Caenorhabditis elegans COLlagen (col-160) [Q20921]

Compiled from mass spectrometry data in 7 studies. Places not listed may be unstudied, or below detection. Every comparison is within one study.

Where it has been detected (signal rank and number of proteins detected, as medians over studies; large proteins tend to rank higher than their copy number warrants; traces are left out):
  larva — no. 1100 of 3300 (1 study)
  whole body — no. 1500 of 5100 (3 studies, 1100 to 1800)
  whole animal — no. 2000 of 5500 (2 studies, 2000 to 2100)

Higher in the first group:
  L3 larvae (exiting dauer) vs dauer larvae — whole daf-2(e1370) mutant Caenorhabditis elegans larvae — quantified only in L3 larva (n=3)

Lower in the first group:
  day 15 vs day 1 of adulthood, wild type — whole adult C. elegans worms — 8.2x (n=4)
  cisplatin (300 ug/ml, 6 h) vs untreated — 1-day-old adult Caenorhabditis elegans wild-type worms — 2.5x (n=4)
  cisplatin (300 ug/ml, 6 h) vs untreated, in sek-1 mutants — 1-day-old adult Caenorhabditis elegans sek-1 mutant worms — 3.2x (n=4)